Proteins co-immunoprecipitated with the GABAA receptor α1 subunit from mouse hippocampus

Detergent extracts of mouse hippocampus were immunoprecipitated with an antibody against the α1 subunit of the GABAA receptor, the pentameric chloride channel that mediates most fast inhibition in the brain. The comparison is with pull-downs from the same tissue using an antibody against the AMPA-type glutamate receptor subunits Gria2/3. Because that control captures a different receptor complex, proteins enriched here are those preferentially associated with α1-containing GABAA receptors rather than with any receptor pull-down.

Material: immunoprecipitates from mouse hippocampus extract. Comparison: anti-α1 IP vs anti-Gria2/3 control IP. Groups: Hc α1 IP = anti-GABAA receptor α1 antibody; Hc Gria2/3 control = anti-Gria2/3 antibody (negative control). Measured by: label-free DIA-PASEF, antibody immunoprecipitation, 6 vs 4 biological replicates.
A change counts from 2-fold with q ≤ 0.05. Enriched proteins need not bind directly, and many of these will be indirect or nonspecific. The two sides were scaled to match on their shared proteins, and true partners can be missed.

Of 2809 proteins compared, 114 were enriched.

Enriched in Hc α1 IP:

| gene | factor | q |
| --- | --- | --- |
| Gabrb3 | 250-fold | 3e-11 |
| Gabrb1 | 240-fold | 7e-12 |
| Gabrb2 | 190-fold | 2e-12 |
| Gabra5 | 160-fold | 3e-10 |
| Gabrg2 | 140-fold | 2e-11 |
| Gabra1 | 130-fold | 3e-11 |
| Gabra3 | 96-fold | 8e-09 |
| Gabra4 | 92-fold | 2e-11 |
| Nlgn2 | 77-fold | 4e-11 |
| Nlgn3 | 35-fold | 2e-11 |
| Gpc1 | 26-fold | 7e-11 |
| Camkv | 25-fold | 3e-10 |
| Gyg1 | 18-fold | 4e-07 |
| Nlgn4l | 18-fold | 2e-07 |
| Nlgn1 | 18-fold | 7e-09 |
| Gpc4 | 15-fold | 5e-09 |
| Nrxn3 | 15-fold | 2e-09 |
| Aldh5a1 | 13-fold | 0.009 |
| Nrxn1 | 13-fold | 2e-10 |
| Tmem35a | 10-fold | 0.0001 |
| Nrxn2 | 9.3-fold | 5e-06 |
| Nrip3 | 6.6-fold | 8e-06 |
| Csnk2a2 | 5.4-fold | 2e-07 |
| Csnk2a1 | 4.5-fold | 4e-07 |
| Csnk2b | 4.2-fold | 2e-06 |
| Gys1 | 4-fold | 0.005 |
| Xpo5 | 3.9-fold | 0.0001 |
| Clstn1 | 3.8-fold | 0.003 |
| Slc30a3 | 3.8-fold | 0.001 |
| Ppm1g | 3.7-fold | 1e-06 |
| Kiaa0513 | 3.7-fold | 2e-06 |
| Kcnj10 | 3.5-fold | 1e-05 |
| Rpl14 | 3.4-fold | 4e-06 |
| Rps23 | 3.4-fold | 6e-06 |
| Rpl13a | 3.3-fold | 2e-06 |
| Rpl27 | 3.2-fold | 0.0009 |
| Ube2o | 3.1-fold | 2e-05 |
| Rps16 | 3.1-fold | 3e-05 |
| Rpsa | 3-fold | 1e-05 |
| Rps8 | 3-fold | 3e-06 |
| Ptprs | 2.9-fold | 1e-06 |
| Rps3 | 2.9-fold | 1e-06 |
| Rpl26 | 2.9-fold | 1e-05 |
| Rps14 | 2.8-fold | 8e-05 |
| Rpl34 | 2.8-fold | 0.01 |
| Hadha | 2.8-fold | 7e-07 |
| Rps5 | 2.8-fold | 0.0002 |
| Pdpk1 | 2.7-fold | 2e-05 |
| Ncl | 2.7-fold | 0.007 |
| Rps20 | 2.7-fold | 0.0002 |
| Elmod1 | 2.7-fold | 0.008 |
| Rplp0 | 2.7-fold | 2e-05 |
| Larp1 | 2.6-fold | 0.0002 |
| Nos1ap | 2.6-fold | 0.008 |
| Rps3a | 2.6-fold | 5e-06 |
| Pura | 2.6-fold | 3e-05 |
| Rpl4 | 2.6-fold | 0.0003 |
| Rpl12 | 2.6-fold | 3e-06 |
| Rasgrf1 | 2.6-fold | 0.005 |
| Rpl6 | 2.6-fold | 0.0002 |
| Kctd8 | 2.5-fold | 0.007 |
| Cacnb2 | 2.5-fold | 0.02 |
| Sec24b | 2.5-fold | 0.0003 |
| Rps12 | 2.5-fold | 0.002 |
| Rack1 | 2.4-fold | 0.0001 |
| Rpl17 | 2.4-fold | 0.0004 |
| Gphn | 2.4-fold | 5e-06 |
| Rps13 | 2.4-fold | 1e-05 |
| Rps19 | 2.4-fold | 0.001 |
| Rps24 | 2.4-fold | 0.0001 |
| C1qc | 2.3-fold | 0.006 |
| Rpl5 | 2.3-fold | 0.0006 |
| Ptprd | 2.3-fold | 0.0002 |
| Exog | 2.3-fold | 1e-05 |
| Glg1 | 2.3-fold | 0.0007 |
| Ap3b2 | 2.3-fold | 1e-05 |
| Rpl31 | 2.3-fold | 0.0001 |
| Rps6 | 2.3-fold | 0.0003 |
| Hadhb | 2.2-fold | 3e-05 |
| Nbea | 2.2-fold | 0.0007 |
| Ncs1 | 2.2-fold | 0.003 |
| Rpl27a | 2.2-fold | 0.02 |
| Ranbp9 | 2.2-fold | 0.0002 |
| Rps9 | 2.2-fold | 9e-05 |
| Rps17 | 2.2-fold | 0.005 |
| Rps4x | 2.2-fold | 8e-05 |
| Lmtk3 | 2.2-fold | 0.0001 |
| Fam171a2 | 2.2-fold | 0.004 |
| Ranbp10 | 2.2-fold | 0.02 |
| Rps11 | 2.2-fold | 0.0003 |
| Hace1 | 2.2-fold | 0.04 |
| Fbxo41 | 2.1-fold | 0.006 |
| Rps18 | 2.1-fold | 0.0002 |
| Rpl10a | 2.1-fold | 4e-05 |
| Rpl7 | 2.1-fold | 0.0006 |
| Rpl11 | 2.1-fold | 0.002 |
| P01634 | 2.1-fold | 0.004 |
| Rpl24 | 2.1-fold | 0.0003 |
| Bltp3b | 2.1-fold | 0.01 |
| Ampd2 | 2.1-fold | 0.0002 |
| Tapt1 | 2.1-fold | 0.03 |
| Elavl1 | 2-fold | 0.008 |
| C1qb | 2-fold | 0.03 |
| Rps10 | 2-fold | 0.0002 |

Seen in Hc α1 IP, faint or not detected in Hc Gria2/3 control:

| symbol | replicates detected |
| --- | --- |
| Lhfpl4 | 6/6 |
| Gabra2 | 6/6 |
| Gabrd | 6/6 |
| Gabrg3 | 6/6 |
| Gabrg1 | 6/6 |
| Lhfpl3 | 6/6 |
| Gpc6 | 6/6 |
| C2cd5 | 6/6 |
| Trpv2 | 6/6 |
| Mre11 | 6/6 |

Beyond the bait, the β1–3, γ2 and α2–5 subunits are strongly enriched, which indicates that α1 assembles in receptors that also contain other α subunits, α5 among them. The inhibitory synapse organizers neuroligin-2 and Lhfpl4 are co-purified, along with other neuroligins, neurexins 1–3 and glypicans. Several ribosomal proteins show modest enrichment, probably from nonspecific binding.